== Candida albicans Hgt2p (HGT2) ==

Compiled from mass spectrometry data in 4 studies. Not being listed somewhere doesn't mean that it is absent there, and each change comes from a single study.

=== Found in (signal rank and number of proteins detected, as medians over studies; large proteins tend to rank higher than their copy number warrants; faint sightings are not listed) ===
cultured cells — rank 1800 of 3900 (2 studies)
bone marrow-derived macrophages (Mus musculus with Candida albicans) — rank 4000 of 9300 (1 study)

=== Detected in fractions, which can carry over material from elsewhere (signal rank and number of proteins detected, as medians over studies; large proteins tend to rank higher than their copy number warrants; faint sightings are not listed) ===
cultured cells, mitochondria — rank 330 of 2000 (1 study)

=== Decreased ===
Candida albicans SC5314 cells | Lee medium vs YNB minimal medium | 7.4x (n=4)
Candida albicans SC5314 cells | Spider medium vs YNB minimal medium | 5x (n=4)
Candida albicans cells | 60 min copper stress vs before copper, wild type | 2.2x (n=2)